# Bos taurus H-FABP (Heart fatty acid-binding protein)

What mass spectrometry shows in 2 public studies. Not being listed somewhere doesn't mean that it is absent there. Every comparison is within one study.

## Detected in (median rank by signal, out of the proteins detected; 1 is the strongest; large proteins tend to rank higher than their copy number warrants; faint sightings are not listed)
blastocyst — no. 320 of 2300 (1 study)
MDBK cells (Bos taurus with Caprine alphaherpesvirus 1) — no. 530 of 3100 (1 study)
MDBK cells — no. 610 of 3100 (1 study)